TBC domain-containing protein kinase-like protein (TBCK) in Homo sapiens

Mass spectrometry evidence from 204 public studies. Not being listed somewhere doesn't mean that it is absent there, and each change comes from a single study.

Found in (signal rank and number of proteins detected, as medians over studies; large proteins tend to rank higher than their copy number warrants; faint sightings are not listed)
  pelvis bone marrow: no. 130 of 5500 (1 study)
  vertebra bone marrow: no. 160 of 5400 (1 study)
  skull bone marrow: no. 150 of 4300 (1 study)
  pelvis: no. 230 of 5400 (1 study)
  vertebra: no. 300 of 5700 (1 study)
  pancreatic islets: no. 490 of 6900 (1 study)
  exocrine pancreas: no. 680 of 6700 (1 study)
  skull: no. 770 of 4200 (2 studies, 380 to 1200)
  prefrontal cortex: no. 2500 of 8500 (1 study)
  THP-1 macrophages: no. 2200 of 6300 (2 studies, 640 to 3800)
  pleura: no. 2200 of 5500 (1 study)
  MD55A3 cells: no. 2600 of 7700 (1 study)
  H441 cells: no. 2700 of 7700 (2 studies, 1600 to 3800)
  lung tumor: no. 2500 of 6800 (2 studies, 1100 to 3900)
  iPSC-derived astrocytes: no. 2500 of 6800 (3 studies, 590 to 4700)
  MelJuSo cells: no. 2700 of 6700 (1 study)
  iPSC-derived macrophages: no. 2900 of 7200 (2 studies, 2000 to 3700)
  foreskin fibroblasts: no. 3200 of 9000 (1 study)
  BT-549 cells: no. 2400 of 4800 (1 study)
  differentiated neural progenitor cells: no. 2600 of 5900 (1 study)
  skin fibroblasts: no. 2900 of 7300 (2 studies, 1900 to 3900)
  perirhinal cortex: no. 2500 of 4900 (1 study)
  HFFF-TERT fibroblasts (Homo sapiens with Human betaherpesvirus 5): no. 3200 of 7800 (1 study)
  iPSC-derived dopaminergic neurons: no. 3400 of 8800 (1 study)
  anterior lens capsule: no. 2700 of 5500 (1 study)
  hippocampal graft (Homo sapiens with Mus musculus): no. 3200 of 7600 (1 study)
  cerebral cortex: no. 2800 of 5600 (3 studies, 1600 to 3600)
  iPSC-derived neural cells: no. 3400 of 8300 (1 study)
  CA1 region of hippocampus: no. 2700 of 5300 (1 study)
  melanoma: no. 3200 of 7300 (1 study)
  hTERT RPE-1 cells: no. 3400 of 7800 (2 studies, 2300 to 4400)
  kidney: no. 2800 of 5400 (2 studies, 2400 to 3200)
  iPSC-derived neurons: no. 3300 of 7500 (4 studies, 2500 to 4600)
  iPSC-derived midbrain progenitor cells: no. 3200 of 6700 (1 study)
  induced neurons: no. 3400 of 7600 (3 studies, 2800 to 3700)
  lentoid bodies: no. 3600 of 8700 (1 study)
  blood neutrophils: no. 2800 of 5000 (1 study)
  kidney tubular epithelial cells: no. 3800 of 9200 (1 study)
  telencephalic organoids: no. 3000 of 5900 (1 study)
  hippocampus: no. 2700 of 4800 (3 studies, 2500 to 2800)
  AML cells: no. 3000 of 5700 (1 study)
  liver: no. 3300 of 6300 (2 studies, 2400 to 4200)
  cultured adipocytes: no. 3200 of 6000 (1 study)
  lymphoma cell lines: no. 3900 of 9100 (1 study)
  kidney cortex: no. 3300 of 6200 (1 study)
  PC-3 cells: no. 3700 of 7900 (2 studies, 1700 to 5800)
  articular chondrocytes: no. 3600 of 7200 (1 study)
  BT-474 cells: no. 3200 of 5600 (3 studies, 2100 to 5900)
  temporal cortex: no. 2900 of 4800 (2 studies, 2800 to 3100)
  MRC-5 cells: no. 3300 of 5900 (1 study)
  LNCaP cells: no. 3700 of 7700 (2 studies, 2000 to 5400)
  glioblastoma: no. 3900 of 8300 (2 studies, 3500 to 4300)
  midbrain organoids: no. 3400 of 6300 (1 study)
  cerebral organoids: no. 3700 of 7300 (2 studies, 3600 to 3800)
  cortical organoids: no. 3200 of 5500 (2 studies, 2900 to 3400)
  colorectal tumor: no. 4300 of 10000 (1 study)
  SCaBER cells: no. 3200 of 5400 (1 study)
  SUM159PT cells: no. 3200 of 5600 (1 study)
  T-ALL cells: no. 3700 of 7500 (1 study)
  entorhinal cortex: no. 3000 of 4800 (1 study)
  MRC-5 cells (Homo sapiens with Simian adenovirus Y25 with Severe acute respiratory syndrome coronavirus 2): no. 3400 of 5900 (1 study)
  pancreatic tumor: no. 4000 of 8200 (2 studies, 3300 to 4700)
  MDA-MB-231 cells: no. 3500 of 6400 (3 studies, 1300 to 3600)
  T47D cells: no. 3300 of 5600 (3 studies, 2800 to 4600)
  iPSC-derived retinal pigment epithelium: no. 3800 of 7600 (1 study)
  THP-1 macrophages (Homo sapiens with Vaccinia virus): no. 3800 of 7200 (1 study)
  DLD-1 cells: no. 4000 of 8100 (2 studies, 3100 to 4900)
  colon goblet cells: no. 3700 of 6800 (1 study)
  renal proximal tubular epithelial cells (Homo sapiens with BK polyomavirus): no. 3900 of 7500 (1 study)
  retinal pigment epithelium: no. 3800 of 7100 (1 study)
  Panc-1 cells: no. 3500 of 5900 (3 studies, 560 to 4600)
  NCI-H929 cells: no. 4200 of 8500 (1 study)
  white matter: no. 3800 of 6900 (1 study)
  embryonic stem cells: no. 4400 of 9300 (2 studies, 4100 to 4700)
  renal proximal tubular epithelial cells: no. 4000 of 7500 (1 study)
  dermal fibroblasts: no. 3900 of 7100 (2 studies, 3600 to 4100)
  HEK293T cells: no. 4300 of 8900 (4 studies, 2600 to 6000)
  A549 cells: no. 4100 of 8100 (8 studies, middle half 3300 to 5400)
  lung: no. 4600 of 9800 (2 studies, 3700 to 5400)
  JJN-3 cells: no. 4300 of 8400 (1 study)
  mesangial cells: no. 3900 of 6800 (1 study)
  medulloblastoma tumor: no. 4300 of 8300 (1 study)
  fibroblasts: no. 4100 of 7300 (1 study)
  1BR3-hTERT cells: no. 4100 of 7400 (1 study)
  colon organoids: no. 3900 of 6800 (1 study)
  HFFF-TERT fibroblasts (Homo sapiens with human cytomegalovirus): no. 4100 of 7300 (1 study)
  fibroblasts (Homo sapiens with Murine respirovirus): no. 4100 of 7300 (1 study)
  kidney tubulointerstitium: no. 3900 of 6800 (1 study)
  KM12C cells: no. 3900 of 6800 (1 study)
  urothelial cells: no. 4200 of 7500 (1 study)
  MDA-MB-231-LM2 cells: no. 3600 of 5600 (1 study)
  mesenchymal stem cells: no. 3900 of 6300 (1 study)
  TIG-3 cells: no. 4000 of 6700 (1 study)
  HFFF2 cells: no. 4000 of 6700 (1 study)
  urothelial cells (Homo sapiens with BK polyomavirus): no. 4200 of 7500 (1 study)
  pancreatic neuroendocrine neoplasm: no. 4100 of 7000 (1 study)
  ARPE-19 cells: no. 4500 of 8300 (1 study)
  MCF7 cells: no. 4500 of 8100 (2 studies, 3900 to 5100)
  esophagus: no. 3900 of 6000 (1 study)
  placenta barrier model: no. 4200 of 7000 (1 study)
  iPSC-derived astrocytes (Homo sapiens with JC polyomavirus): no. 4300 of 7600 (1 study)
  SW1990 cells: no. 4200 of 7000 (1 study)
  pancreatic stroma: no. 3700 of 5300 (1 study)
  SK-BR-3 cells: no. 3800 of 5600 (1 study)
  pancreas: no. 4000 of 6300 (2 studies, 4000 to 4100)
  exocrine pancreas parenchyma: no. 3900 of 5900 (1 study)
  OECM-1 cells: no. 4200 of 6700 (1 study)
  medulloblastoma: no. 4500 of 7700 (2 studies, 4200 to 4700)
  breast tumor: no. 4200 of 6700 (1 study)
  iPSC-derived neuronal cells: no. 4500 of 7600 (1 study)
  A549 cells (Homo sapiens with Simian adenovirus Y25 with Severe acute respiratory syndrome coronavirus 2): no. 4200 of 6400 (1 study)
  U2OS cells: no. 4700 of 8000 (5 studies, 1900 to 5600)
  induced pluripotent stem cells: no. 4900 of 8800 (4 studies, 4300 to 5400)
  leukemic stem/progenitor cells: no. 4600 of 7800 (1 study)
  RCC4 cells: no. 4200 of 6300 (1 study)
  HepG2 cells: no. 4600 of 7600 (4 studies, 2200 to 5500)
  HT-1080 cells: no. 5000 of 8900 (1 study)
  iPSC-derived microglia: no. 4300 of 6700 (2 studies, 3800 to 4800)
  embryoid bodies: no. 5200 of 9500 (1 study)
  cardiac endothelial cells: no. 4900 of 8400 (1 study)
  SW620 cells: no. 4400 of 6800 (1 study)
  blood outgrowth endothelial cells: no. 4900 of 8300 (1 study)
  Merkel cell carcinoma xenograft tumor (Homo sapiens with Mus musculus): no. 5500 of 11000 (1 study)
  skin organoid epidermis: no. 4500 of 7100 (1 study)
  lung endothelial cells: no. 5000 of 8500 (1 study)
  KBM-7 cells: no. 4700 of 7500 (1 study)
  iPSC-derived cardiomyocytes: no. 5600 of 11000 (1 study)
  liver endothelial cells: no. 5000 of 8400 (1 study)
  MDA-MB-468 cells: no. 4900 of 8200 (2 studies, 3500 to 6300)
  sperm: no. 4500 of 6800 (2 studies, 3300 to 5700)
  MAST109 cells: no. 5100 of 8700 (1 study)
  patient-derived tumoroids: no. 4400 of 6600 (1 study)
  hESC-derived organoids: no. 4600 of 7200 (1 study)
  kidney endothelial cells: no. 5000 of 8500 (1 study)
  NCI-H660 cells: no. 5300 of 9500 (1 study)
  SH-SY5Y cells: no. 5200 of 9000 (6 studies, 3800 to 5600)
  mobilized peripheral blood CD34+ cells: no. 5000 of 8300 (1 study)
  D283 Med cells: no. 5400 of 9600 (1 study)
  HUVEC: no. 5200 of 8900 (2 studies, 5200 to 5300)
  dermal microvascular endothelial cells: no. 4500 of 6500 (1 study)
  HCT116 cells: no. 5800 of 11000 (1 study)
  microglia: no. 4700 of 7200 (1 study)
  MCF10A cells: no. 4800 of 7500 (2 studies, 3400 to 6200)
  cultured cancer cells: no. 5100 of 8300 (1 study)
  RC-K8 cells: no. 4900 of 7800 (1 study)
  AsPC-1 cells: no. 4600 of 6700 (1 study)
  endothelial colony forming cells: no. 5200 of 8300 (1 study)
  neural stem cells: no. 5200 of 8400 (2 studies, 4500 to 5900)
  HaCaT cells: no. 4600 of 6600 (1 study)
  KCNR cells: no. 5300 of 8700 (1 study)
  CD34+ hematopoietic stem/progenitor cells: no. 4800 of 7000 (1 study)
  ovarian tumor: no. 5500 of 8900 (1 study)
  NALM-6 cells: no. 5200 of 8100 (1 study)
  BT-20 cells: no. 5200 of 8100 (1 study)
  MCF7 and T47D cells: no. 5000 of 7400 (1 study)
  A-498 cells: no. 5000 of 7400 (1 study)
  brain endothelial cells: no. 5400 of 8500 (1 study)
  cholangiocytes: no. 5000 of 7500 (1 study)
  aortic endothelial cells: no. 5500 of 8600 (1 study)
  mammary xenograft tumor (Homo sapiens with Mus musculus): no. 5300 of 8100 (1 study)
  OPM-2 cells: no. 5300 of 8100 (1 study)
  Mast97 cells: no. 5600 of 8700 (1 study)
  SEM cells: no. 5500 of 8100 (1 study)
  LS180 cells: no. 6500 of 11000 (1 study)
  TT cells: no. 5600 of 8100 (1 study)
  LP-1 cells: no. 5700 of 8100 (1 study)
  1321N1 cells: no. 6600 of 11000 (1 study)
  Huh7 cells: no. 6600 of 10000 (2 studies, 6300 to 6800)
  HEK293 cells: no. 6100 of 8700 (3 studies, 2000 to 6700)
  SK-MEL-28 cells: no. 7000 of 11000 (1 study)

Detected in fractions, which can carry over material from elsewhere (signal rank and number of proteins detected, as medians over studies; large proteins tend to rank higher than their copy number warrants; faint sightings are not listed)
  foreskin fibroblasts, cytoplasm: no. 640 of 5900 (1 study)
  engineered vascular tissue, ECM-enriched extract (guanidine): no. 2100 of 7800 (1 study)

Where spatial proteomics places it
  cytosol, including cytoskeleton: HCC827 cells, NCI-H322 cells
  nucleus (UniProt gives cytoplasm and cytoskeleton): U2OS cells
  cytosol: SGBS preadipocytes

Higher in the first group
  day 70 vs day 0 of differentiation, in human cerebral organoids derived from stem cells: 1.7-fold (n=4)
  day 120 vs day 0 of differentiation, in human cerebral organoids derived from stem cells: 1.8-fold (n=4)
  differentiated cells vs stem cells, in differentiated epithelial cells of human colon organoids grown in vitro vs stem cells of human colon organoids grown in vitro: 1.5-fold (n=3)
  cortical organoids (IDMA medium) vs undifferentiated iPSCs, in 10-week cortical organoids differentiated from human induced pluripotent stem cells vs human induced pluripotent stem cells (UCLiOO017-A-1 line): 7.4-fold (n=3)
  cortical organoids (BrainPhys medium) vs undifferentiated iPSCs, in 10-week cortical organoids differentiated from human induced pluripotent stem cells vs human induced pluripotent stem cells (UCLiOO017-A-1 line): 6.2-fold (n=3)
  14 days of differentiation (PBS) vs undifferentiated, in human neural stem cells differentiated in culture for 14 days vs human neural stem cells in culture: 1.5-fold (n=3)
  COX6B1 knockout vs wild type, in human HEK293 cells: 1.6-fold (n=3)
  ATP5F1B knockout vs wild type, in human HEK293 cells: 2.2-fold (n=3)
  doxycycline-induced SPG7 E409Q vs uninduced (DMSO), in human HEK cells with inducible His-tagged SPG7: 1.7-fold (n=5)
  chronic heat stress 39 °C for 4 days vs 37 °C, Hsp90α knockout, in human HEK293T cells: 1.6-fold (n=3)
  Ngn2-induced neurons (18 days) vs hiPSCs, in human hiPSC-derived Ngn2-induced neurons vs human hiPSCs: 3.2-fold (n=2)
  day 7 of neuronal induction vs undifferentiated iPSCs, in human iPSC-derived cells carrying doxycycline-inducible NGN2, cultured feeder-free: 3.2-fold (n=3)
  day 14 of neuronal induction vs undifferentiated iPSCs, in human iPSC-derived cells carrying doxycycline-inducible NGN2, cultured feeder-free: 3-fold (n=3)
  day 7 of neuronal differentiation vs undifferentiated iPSCs, in human KOLF2.1J iPSCs differentiated into neurons in culture: 1.8-fold (n=5)
  day 10 of neuronal differentiation vs undifferentiated iPSCs, in human KOLF2.1J iPSCs differentiated into neurons in culture: 2.8-fold (n=5)
  day 14 of neuronal differentiation vs undifferentiated iPSCs, in human KOLF2.1J iPSCs differentiated into neurons in culture: 3.2-fold (n=5)
  day 21 of neuronal differentiation vs undifferentiated iPSCs, in human KOLF2.1J iPSCs differentiated into neurons in culture: 3.4-fold (n=5)
  day 28 of neuronal differentiation vs undifferentiated iPSCs, in human KOLF2.1J iPSCs differentiated into neurons in culture: 3-fold (n=5)
  day 15 of differentiation vs day 0, wild type, in human LUHMES cells differentiated towards neurons in culture: quantified only in WT day 15 (n=3)
  palbociclib (7 days) vs DMSO, in serum-containing medium, in human MDA-MB-231 breast cancer cells: 1.3-fold (n=2)
  day 59 duct-like organoids vs day 13 pancreatic progenitors, in pancreatic cells differentiated in vitro from human embryonic stem cell line HUES8: 3.2-fold (n=3)
  PC3 prostate cancer cells vs benign RWPE-1 cells, both in MEM, in human PC3 prostate cancer cells vs human RWPE-1 benign prostate epithelial cells: 1.5-fold (n=3)
  doxycycline-induced EWSR1-FLI1 knockdown vs untreated, in human RD-ES Ewing sarcoma cells with doxycycline-inducible EWSR1-FLI1 shRNA: 1.5-fold (n=3)
  day 3 vs day 0 of neuronal induction, 2D culture, in human ReNcell neural stem cells differentiated into neurons: 1.8-fold (n=2)
  day 8 vs day 0 of neuronal induction, 2D culture, in human ReNcell neural stem cells differentiated into neurons: 2-fold (n=2)
  day 18 vs day 0 of neuronal induction, 2D culture, in human ReNcell neural stem cells differentiated into neurons: 2.1-fold (n=2)
  differentiated vs undifferentiated, wild type, in human SH-SY5Y neuroblastoma cells: quantified only in Diff WT (n=3)
  FT671 vs DMSO, undifferentiated, in human SH-SY5Y neuroblastoma cells: quantified only in Undiff FT671 (n=3)
  differentiation for 10 days vs undifferentiated, wild type, in human SH-SY5Y neuroblastoma cells: 1.6-fold (n=3)
  PMA-differentiated M0 macrophages vs undifferentiated THP-1 monocytes, in PMA-differentiated human THP-1 macrophages vs human THP-1 cells: 1.9-fold (n=3)
  2% DMSO vs N2B27 medium without DMSO, in human naive pluripotent stem cells differentiated in 2D culture toward trophectoderm: 1.7-fold

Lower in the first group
  EBV infection (4 days) vs uninfected, in primary B cells isolated from human peripheral blood and cultured: 1.4-fold (n=3)
  alpha variant SARS-CoV-2 (7 days) vs not infected, in human Calu-3 lung adenocarcinoma cells: 1.3-fold (n=3)
  iPSC 201B7 vs parental dermal fibroblasts, in human induced pluripotent stem cells 201B7 vs human dermal fibroblasts HDF1388 in culture: 1.7-fold (n=3)
  IGF1 supplementation vs none, day 9 of differentiation, in primary human myotubes differentiated in culture from skeletal muscle myoblasts in serum-free medium: 2.8-fold (n=4)
  DNMT3L knockout vs wild type, in chromatin-enriched fraction of human H9 naive pluripotent stem cells: 3.3-fold (n=3)
  IFN-γ (48 h) vs no IFN-γ, both with negative control siRNA, in human NCI-H1944 lung adenocarcinoma cells: 1.4-fold (n=3)
  JNJ-64619178 plus indisulam (96 h) vs DMSO, in human PSN1 pancreatic cancer cells: 1.6-fold (n=8)
  CTCF degradation by IAA (48 h) vs untreated, in human SEM B-cell acute lymphoblastic leukemia cells carrying an auxin-inducible degron on CTCF: 1.3-fold (n=3)
  reconditioning with whole blood vs decellularized, in tissue-engineered human veins: 1.3-fold (n=15)

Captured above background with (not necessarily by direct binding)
  DOR-APEX2 pull-down vs cytoplasmic GFP-APEX2 pull-down, both with non-targeting siRNA, in streptavidin pull-downs of APEX2-biotinylated proteins from human HEK293 Flp-In cells: 2.6-fold (n=3)

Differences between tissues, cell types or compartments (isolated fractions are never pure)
  nucleus vs cytosol, resting cells, in Homo sapiens CD4+ T cells: 3.7-fold lower (n=3)
  membrane/organelle fraction vs cytosol, resting cells, in Homo sapiens CD4+ T cells: 2.8-fold lower (n=3)
  foreskin fibroblasts vs H9 embryonic stem cells, in Homo sapiens: 1.5-fold higher (n=3)
  foreskin fibroblasts vs HS980 embryonic stem cells, in Homo sapiens: 1.3-fold higher (n=3)
  nuclear vs cytoplasmic fraction, mock-infected, in Homo sapiens foreskin fibroblasts: 3.5-fold lower (n=3)
  microsomes vs cell lysate, in human HEK293T cells expressing cleavable epitope-tagged REEP5: 1.3-fold lower (n=3)

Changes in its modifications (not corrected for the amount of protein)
  S749 phosphorylation (Q8TEA7): DYRK1B-SFB overexpression (doxycycline, 36 h) vs DYRK1B control line, in human RPE1 epithelial cells: 3.2-fold higher (n=2)
  S749 phosphorylation (Q8TEA7): DYRK1A(WT)-SFB overexpression vs parental, in human RPE-1 retinal pigment epithelial cells: 2.9-fold higher (n=4)
  S890 phosphorylation (Q8TEA7): Salmonella infection (30 min) vs uninfected, in human HCT116 cells: 1.9-fold higher (n=3)
  S890 phosphorylation (Q8TEA7): Salmonella infection (2 h) vs uninfected, in human HCT116 cells: 2.3-fold higher (n=3)
  S890 phosphorylation (Q8TEA7): vvDD-IL2 vaccinia virus infection vs mock, in human PANC-1 pancreatic carcinoma cells: 1.6-fold lower (n=4)
  S890 phosphorylation (Q8TEA7): copanlisib plus subasumstat (24 h) vs vehicle control (24 h), in human pancreatic ductal adenocarcinoma cells: 1.7-fold higher (n=3)
  S890 phosphorylation (Q8TEA7): SCF (8 min) vs untreated, in human skin-derived mast cells cultured from skin: 1.6-fold lower (n=3)
  S890 phosphorylation (Q8TEA7): SCF (8 min) vs untreated, in human skin-derived mast cells cultured from foreskin tissue: 1.6-fold lower (n=3)